Title: rpl13a.S, Large ribosomal subunit protein uL13 in Xenopus laevis

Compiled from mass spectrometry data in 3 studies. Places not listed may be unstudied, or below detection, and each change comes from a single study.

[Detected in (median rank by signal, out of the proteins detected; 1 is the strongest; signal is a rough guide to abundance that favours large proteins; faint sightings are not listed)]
- oocytes; rank 120 of 5100 (1 study)
- blastomeres; rank 35 of 100 (1 study)
- animal cap blastomeres; rank 150 of 740 (1 study)